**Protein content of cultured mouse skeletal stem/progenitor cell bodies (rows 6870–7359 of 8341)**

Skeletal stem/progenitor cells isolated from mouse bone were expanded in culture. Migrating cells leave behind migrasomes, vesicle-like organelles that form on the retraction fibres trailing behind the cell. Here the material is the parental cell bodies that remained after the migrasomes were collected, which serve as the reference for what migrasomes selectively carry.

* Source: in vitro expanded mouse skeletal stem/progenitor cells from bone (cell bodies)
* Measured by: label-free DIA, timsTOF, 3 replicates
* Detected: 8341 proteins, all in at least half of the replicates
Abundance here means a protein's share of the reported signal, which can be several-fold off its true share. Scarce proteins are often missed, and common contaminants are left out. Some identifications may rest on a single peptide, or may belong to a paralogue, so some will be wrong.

6870. Ptp4a1  5.8 ppm
6871. Asf1b  5.8 ppm
6872. Sigmar1  5.8 ppm, detected in 2 of 3
6873. Fgl2  5.8 ppm
6874. Brd9  5.8 ppm
6875. Tbc1d12  5.8 ppm
6876. Rgl2  5.8 ppm
6877. Klhl25  5.8 ppm
6878. Madd  5.8 ppm
6879. Dmac2l  5.8 ppm
6880. Gcnt1  5.8 ppm
6881. Snca  5.8 ppm
6882. Tonsl  5.8 ppm
6883. Dennd1c  5.8 ppm
6884. Znf451  5.8 ppm
6885. Polr2m  5.8 ppm
6886. Mbd1  5.8 ppm
6887. Sorl1  5.8 ppm
6888. Pars2  5.8 ppm
6889. Coa5  5.8 ppm
6890. Arhgef37  5.8 ppm
6891. Krit1  5.8 ppm
6892. Usp11  5.8 ppm
6893. Pias1  5.7 ppm
6894. Polr3h  5.7 ppm
6895. Nsrp1  5.7 ppm
6896. Nuf2  5.7 ppm
6897. Ctla2b  5.7 ppm
6898. Gsap  5.7 ppm
6899. Chdh  5.7 ppm
6900. Tsen54  5.7 ppm
6901. Cit  5.7 ppm
6902. Lifr  5.7 ppm
6903. Ust  5.7 ppm
6904. Mrgbp  5.7 ppm
6905. Il4r  5.7 ppm
6906. Sin3a  5.7 ppm
6907. Glb1l  5.7 ppm
6908. Sec14l2  5.7 ppm
6909. Cadm1  5.7 ppm
6910. Mast3  5.7 ppm
6911. Nme6  5.7 ppm
6912. Melk  5.7 ppm
6913. Selenon  5.7 ppm
6914. Khdc4  5.7 ppm
6915. Adamts4  5.7 ppm
6916. Usp32  5.7 ppm
6917. Tdrd3  5.7 ppm
6918. Fam234b  5.6 ppm
6919. Chek2  5.6 ppm
6920. Ulk3  5.6 ppm
6921. Slc25a44  5.6 ppm
6922. Tyms  5.6 ppm
6923. Ctdsp1  5.6 ppm
6924. Bcas3  5.6 ppm
6925. Noc4l  5.6 ppm
6926. Pex6  5.6 ppm
6927. Lpin3  5.6 ppm
6928. Mepce  5.6 ppm
6929. Ube2j2  5.6 ppm
6930. Eef2kmt  5.6 ppm
6931. Lipe  5.6 ppm
6932. Ca5b  5.6 ppm
6933. Pex7  5.6 ppm
6934. Cav2  5.6 ppm
6935. Ndrg4  5.6 ppm
6936. Usf1  5.6 ppm
6937. Cd80  5.6 ppm
6938. Fuom  5.6 ppm
6939. Tnrc6b  5.6 ppm
6940. Actmap  5.6 ppm
6941. Ift25  5.6 ppm
6942. Kif11  5.6 ppm
6943. Samtor  5.6 ppm
6944. Cdc42bpg  5.6 ppm
6945. Prrc2b  5.6 ppm
6946. Fars2  5.6 ppm
6947. Med28  5.6 ppm
6948. Trrap  5.6 ppm
6949. Cnot7  5.6 ppm
6950. Sgf29  5.5 ppm
6951. Ndrg2  5.5 ppm
6952. Cdr2l  5.5 ppm
6953. Pih1d1  5.5 ppm
6954. Strbp  5.5 ppm
6955. Synrg  5.5 ppm
6956. Hira  5.5 ppm
6957. Dab2ip  5.5 ppm
6958. Ankrd10  5.5 ppm
6959. Sdk2  5.5 ppm
6960. Card9  5.5 ppm
6961. Limk1  5.5 ppm
6962. Fggy  5.5 ppm
6963. Mrpl30  5.5 ppm
6964. Cep43  5.5 ppm
6965. Vipas39  5.5 ppm
6966. Slc6a9  5.5 ppm
6967. Sh3bp5l  5.5 ppm
6968. Usb1  5.5 ppm
6969. Col15a1  5.5 ppm
6970. Prkag2  5.5 ppm
6971. Plpp5  5.5 ppm
6972. Srgap3  5.5 ppm
6973. Hdac1  5.5 ppm
6974. Cnep1r1  5.5 ppm
6975. Haus1  5.5 ppm
6976. Rabl2  5.5 ppm
6977. Rnf20  5.5 ppm
6978. Kat2a  5.5 ppm
6979. Pygm  5.5 ppm
6980. Chpf  5.5 ppm
6981. Mtarc1  5.5 ppm
6982. Tank  5.4 ppm
6983. Edem2  5.4 ppm
6984. Pigh  5.4 ppm
6985. Tmem160  5.4 ppm
6986. Stk11  5.4 ppm
6987. Cap2  5.4 ppm
6988. Prkar1b  5.4 ppm
6989. Actr6  5.4 ppm
6990. Cds2  5.4 ppm
6991. Frmd4b  5.4 ppm
6992. Mtrr  5.4 ppm
6993. Ptpn14  5.4 ppm
6994. Scai  5.4 ppm
6995. Ccdc117  5.4 ppm
6996. Pilrb  5.4 ppm
6997. Kxd1  5.4 ppm
6998. Zfhx3  5.4 ppm
6999. Svep1  5.4 ppm
7000. Rnaseh2c  5.4 ppm
7001. Naa38  5.4 ppm
7002. Acss1  5.4 ppm
7003. Pdpn  5.4 ppm
7004. Wdr24  5.4 ppm
7005. Rsrc2  5.4 ppm
7006. Iqce  5.4 ppm
7007. Lims2  5.3 ppm
7008. Parp2  5.3 ppm
7009. Pus3  5.3 ppm
7010. Alg6  5.3 ppm
7011. Dnaaf10  5.3 ppm
7012. Frk  5.3 ppm
7013. Tmem219  5.3 ppm
7014. Aasdhppt  5.3 ppm
7015. Aebp2  5.3 ppm
7016. Rnf2  5.3 ppm
7017. Mbtps1  5.3 ppm
7018. Znf281  5.3 ppm
7019. Rpain  5.3 ppm
7020. Deptor  5.3 ppm
7021. Rab39a  5.3 ppm
7022. Taf5l  5.3 ppm
7023. Aldh1a1  5.3 ppm
7024. Fbxl3  5.3 ppm
7025. Nktr  5.3 ppm
7026. Ercc5  5.3 ppm
7027. Plekhm3  5.3 ppm
7028. Fpgs  5.3 ppm
7029. Palmd  5.3 ppm
7030. Rftn2  5.3 ppm
7031. Treml1  5.3 ppm
7032. Zeb1  5.3 ppm
7033. Irf8  5.3 ppm
7034. Rflnb  5.3 ppm
7035. Ifnar1  5.3 ppm
7036. Speg  5.3 ppm
7037. Llgl2  5.3 ppm
7038. Nol4l  5.3 ppm
7039. Zfyve21  5.2 ppm
7040. Ankrd13c  5.2 ppm
7041. Cep350  5.2 ppm
7042. Ms4a6b  5.2 ppm
7043. Casq1  5.2 ppm
7044. Telo2  5.2 ppm
7045. Kif14  5.2 ppm
7046. Lrrc20  5.2 ppm
7047. Nubpl  5.2 ppm
7048. Stbd1  5.2 ppm
7049. Ctnnbip1  5.2 ppm
7050. Nxt1  5.2 ppm
7051. Kat6a  5.2 ppm
7052. Map2k5  5.2 ppm
7053. Lias  5.2 ppm
7054. Pask  5.2 ppm
7055. Chsy3  5.2 ppm
7056. Lat2  5.2 ppm
7057. Trpc6  5.2 ppm
7058. Crtc1  5.2 ppm
7059. Fgfr1op2  5.2 ppm
7060. Wnt5a  5.2 ppm
7061. Cavin3  5.2 ppm
7062. Slamf9  5.2 ppm
7063. Tnfrsf12a  5.1 ppm
7064. Trip6  5.1 ppm
7065. Tbc1d14  5.1 ppm
7066. Trim65  5.1 ppm
7067. Gtf3c1  5.1 ppm
7068. Tut1  5.1 ppm
7069. Pcp4l1  5.1 ppm
7070. Trir  5.1 ppm
7071. Atf3  5.1 ppm
7072. Plscr1  5.1 ppm
7073. Hdac8  5.1 ppm
7074. Ankib1  5.1 ppm
7075. Nosip  5.1 ppm
7076. Cd86  5.1 ppm
7077. Igfbp2  5.1 ppm
7078. Mapk11  5.1 ppm
7079. Samd1  5.1 ppm
7080. Tpk1  5.1 ppm
7081. Cep20  5.1 ppm
7082. Atg10  5.1 ppm
7083. Bod1  5.1 ppm
7084. Senp8  5.1 ppm
7085. Mettl2  5.1 ppm
7086. Fbxo42  5.1 ppm
7087. Q80X32 UPF0461 protein C5orf24 homolog  5.1 ppm
7088. Pdcl  5.1 ppm
7089. Abhd17c  5.1 ppm
7090. Polr3b  5.1 ppm
7091. Rbx1  5.1 ppm
7092. St8sia4  5.1 ppm
7093. COA4  5.1 ppm
7094. Leng8  5.1 ppm
7095. Otud5  5.1 ppm
7096. Caskin2  5.1 ppm
7097. Nacc2  5.1 ppm
7098. Dhx32  5.1 ppm
7099. Erbb2  5.1 ppm
7100. Fst  5.1 ppm
7101. Kyat3  5.1 ppm
7102. Pkp1  5.1 ppm, detected in 2 of 3
7103. Usp46  5.1 ppm
7104. Def8  5 ppm
7105. Aven  5 ppm
7106. Rsrc1  5 ppm
7107. Znf346  5 ppm
7108. Rb1  5 ppm
7109. Senp1  5 ppm
7110. Timm17a  5 ppm
7111. Eif1b  5 ppm
7112. Ccna2  5 ppm
7113. Trim59  5 ppm
7114. Clec16a  5 ppm
7115. Foxred1  5 ppm
7116. Rbpms2  5 ppm
7117. Tsr2  5 ppm
7118. Isy1  5 ppm
7119. Map6  5 ppm
7120. Sipa1l3  5 ppm
7121. Atg12  5 ppm
7122. Cdca8  5 ppm
7123. Spout1  5 ppm
7124. Gorab  5 ppm
7125. Kcnk13  5 ppm
7126. Glt8d1  5 ppm
7127. Kdm2b  5 ppm
7128. Katnal1  5 ppm
7129. Ppp4r3b  5 ppm
7130. Knop1  5 ppm
7131. Sp2  5 ppm
7132. Ptch1  5 ppm
7133. Cd300a  5 ppm
7134. Dnaaf9  5 ppm
7135. Nod1  5 ppm
7136. Raet1b  5 ppm
7137. Dgkq  5 ppm
7138. Coil  5 ppm
7139. Klhl11  4.9 ppm
7140. Pde3a  4.9 ppm
7141. Rbks  4.9 ppm
7142. Ror2  4.9 ppm
7143. Sdsl  4.9 ppm
7144. Dhtkd1  4.9 ppm
7145. Gatc  4.9 ppm, detected in 2 of 3
7146. Elf2  4.9 ppm
7147. Dstyk  4.9 ppm
7148. Magi1  4.9 ppm
7149. Arid1b  4.9 ppm
7150. Srpx  4.9 ppm
7151. Faap100  4.9 ppm
7152. Serpina3k  4.9 ppm
7153. Nudt18  4.9 ppm
7154. Lpar6  4.9 ppm
7155. Mfap5  4.9 ppm
7156. Cxcr4  4.9 ppm
7157. Mgst3  4.9 ppm
7158. Btbd9  4.9 ppm
7159. Ttc28  4.9 ppm
7160. Fam20c  4.9 ppm
7161. Il17ra  4.9 ppm
7162. Arfgef3  4.9 ppm
7163. Eml1  4.8 ppm
7164. Tulp4  4.8 ppm
7165. Med8  4.8 ppm
7166. Slc22a4  4.8 ppm
7167. Tgfbr2  4.8 ppm
7168. Stx17  4.8 ppm
7169. Enpp3  4.8 ppm
7170. Arl4c  4.8 ppm
7171. Coq7  4.8 ppm
7172. St3gal2  4.8 ppm
7173. Ccnd2  4.8 ppm
7174. Nudt12  4.8 ppm
7175. Gkap1  4.8 ppm
7176. Pde1b  4.8 ppm
7177. Mocos  4.8 ppm
7178. Rpap2  4.8 ppm
7179. Rbfa  4.8 ppm
7180. Lin9  4.8 ppm
7181. Nynrin  4.8 ppm
7182. Radx  4.8 ppm
7183. Prmt6  4.8 ppm
7184. Tmem222  4.8 ppm
7185. Rbl1  4.8 ppm
7186. Tmem62  4.8 ppm
7187. Cgas  4.8 ppm
7188. Bag4  4.8 ppm
7189. Ranbp6  4.8 ppm
7190. Micu3  4.8 ppm
7191. Tmem184c  4.8 ppm
7192. Pkn3  4.7 ppm
7193. Gpcpd1  4.7 ppm
7194. Cdk14  4.7 ppm
7195. Gpr137b  4.7 ppm
7196. Gpsm2  4.7 ppm
7197. Dock6  4.7 ppm
7198. Psmb7  4.7 ppm
7199. Rgp1  4.7 ppm
7200. Arhgap21  4.7 ppm
7201. Rin3  4.7 ppm
7202. Rnf181  4.7 ppm
7203. Mitd1  4.7 ppm
7204. Q99KU6 Bombesin receptor-activated protein C6orf89 homolog  4.7 ppm
7205. Abhd2  4.7 ppm
7206. Obsl1  4.7 ppm
7207. Irgc  4.7 ppm
7208. Q9CRW3 UPF0538 protein C2orf76 homolog  4.7 ppm
7209. Zhx3  4.7 ppm
7210. Emsy  4.7 ppm
7211. Rab28  4.7 ppm
7212. Tnip2  4.7 ppm
7213. Lpin1  4.7 ppm
7214. Nek8  4.7 ppm
7215. Get1  4.7 ppm
7216. Ptprz1  4.7 ppm
7217. Tpcn1  4.7 ppm
7218. Runx3  4.7 ppm
7219. Lix1l  4.7 ppm
7220. Tmem132a  4.7 ppm
7221. Gba2  4.7 ppm
7222. Minpp1  4.7 ppm
7223. Ces1  4.7 ppm
7224. Gdpgp1  4.7 ppm
7225. Cln3  4.7 ppm
7226. Rgs12  4.7 ppm
7227. Znf687  4.7 ppm
7228. Ap1g2  4.7 ppm
7229. Rab20  4.7 ppm
7230. Plekha3  4.7 ppm
7231. Dph6  4.6 ppm
7232. Aff4  4.6 ppm
7233. Sys1  4.6 ppm
7234. Vps13b  4.6 ppm
7235. Tmem9  4.6 ppm
7236. P33monox  4.6 ppm
7237. Cnih1  4.6 ppm
7238. Dnmbp  4.6 ppm
7239. Q8BGC1 UPF0489 protein C5orf22 homolog  4.6 ppm
7240. Selp  4.6 ppm
7241. Rnf141  4.6 ppm
7242. Mrpl51  4.6 ppm
7243. Clec5a  4.6 ppm
7244. Mid1ip1  4.6 ppm
7245. Pja1  4.6 ppm
7246. Calcr  4.6 ppm
7247. Shkbp1  4.6 ppm
7248. Ndst2  4.6 ppm
7249. Acp3  4.6 ppm
7250. Ptprg  4.6 ppm
7251. Hmbox1  4.6 ppm
7252. Kdm6a  4.6 ppm
7253. Dhps  4.6 ppm
7254. Bcl7c  4.6 ppm
7255. Klra2  4.6 ppm, detected in 2 of 3
7256. Sema4c  4.6 ppm
7257. Pigl  4.6 ppm
7258. Mybpc2  4.6 ppm
7259. Vgll3  4.6 ppm
7260. Arhgef25  4.6 ppm
7261. Col16a1  4.6 ppm
7262. Mst1r  4.6 ppm
7263. Slc39a14  4.6 ppm
7264. Pomgnt2  4.6 ppm
7265. Med12  4.6 ppm
7266. Hyal2  4.5 ppm
7267. Sepsecs  4.5 ppm
7268. Snx20  4.5 ppm
7269. Plpp6  4.5 ppm
7270. Mapk8ip3  4.5 ppm
7271. Chtf18  4.5 ppm
7272. Ppp2r2d  4.5 ppm
7273. Sort1  4.5 ppm
7274. Nek6  4.5 ppm
7275. Tpx2  4.5 ppm
7276. Dcbld2  4.5 ppm
7277. Uimc1  4.5 ppm
7278. Selenoo  4.5 ppm
7279. Znf106  4.5 ppm
7280. Galnt12  4.5 ppm
7281. Med6  4.5 ppm
7282. Tpst1  4.5 ppm
7283. Tor2a  4.5 ppm
7284. Nacad  4.5 ppm
7285. Cited2  4.5 ppm
7286. Pan2  4.5 ppm
7287. Clec4d  4.5 ppm
7288. Atpsckmt  4.5 ppm
7289. Ap4s1  4.5 ppm
7290. Txnip  4.5 ppm
7291. Eya4  4.5 ppm
7292. Ttl  4.5 ppm
7293. Pdzd11  4.5 ppm
7294. Zfyve19  4.5 ppm
7295. Rnf130  4.5 ppm
7296. Mcrs1  4.5 ppm
7297. Tbc1d23  4.5 ppm
7298. Rida  4.5 ppm
7299. Chsy1  4.5 ppm
7300. Acvrl1  4.5 ppm
7301. Maz  4.4 ppm
7302. St6gal1  4.4 ppm, detected in 2 of 3
7303. Ankrd27  4.4 ppm
7304. Hmgn1  4.4 ppm
7305. Hmgn5  4.4 ppm
7306. Ginm1  4.4 ppm
7307. Ankrd40  4.4 ppm
7308. Plcd3  4.4 ppm
7309. Lrrc18  4.4 ppm, detected in 2 of 3
7310. Slc25a36  4.4 ppm
7311. Cpeb4  4.4 ppm
7312. Tango6  4.4 ppm
7313. Ptpn21  4.4 ppm
7314. Rhbdf1  4.4 ppm
7315. Abcb11  4.4 ppm
7316. Sp1  4.4 ppm
7317. Hint3  4.4 ppm
7318. Gmeb1  4.4 ppm
7319. Setd6  4.4 ppm
7320. Gzmc  4.4 ppm
7321. Tmem53  4.4 ppm
7322. Rad51ap1  4.4 ppm
7323. Aatf  4.4 ppm
7324. Plxdc1  4.4 ppm
7325. Klhl20  4.4 ppm
7326. Clk4  4.4 ppm
7327. Usp30  4.4 ppm
7328. Nav1  4.4 ppm
7329. Ttc4  4.4 ppm
7330. Tbc1d8  4.4 ppm
7331. Kri1  4.4 ppm
7332. Eif4enif1  4.3 ppm
7333. Cxcl2  4.3 ppm
7334. Cd244  4.3 ppm
7335. Ncaph2  4.3 ppm
7336. Inip  4.3 ppm
7337. Ggt7  4.3 ppm
7338. Ly96  4.3 ppm
7339. Peli2  4.3 ppm
7340. Rrn3  4.3 ppm
7341. Ezh2  4.3 ppm
7342. Kif20a  4.3 ppm
7343. Pde4a  4.3 ppm
7344. Atrnl1  4.3 ppm
7345. Wdr54  4.3 ppm
7346. Vasn  4.3 ppm
7347. Rc3h2  4.3 ppm
7348. Gins4  4.3 ppm
7349. Mark4  4.3 ppm
7350. Dolk  4.3 ppm
7351. Atpaf1  4.3 ppm
7352. B3gnt8  4.3 ppm
7353. Trmt44  4.3 ppm
7354. Srebf2  4.3 ppm
7355. Tars3  4.3 ppm
7356. Ube3b  4.3 ppm
7357. Ric1  4.3 ppm
7358. Mnt  4.3 ppm
7359. Commd1  4.3 ppm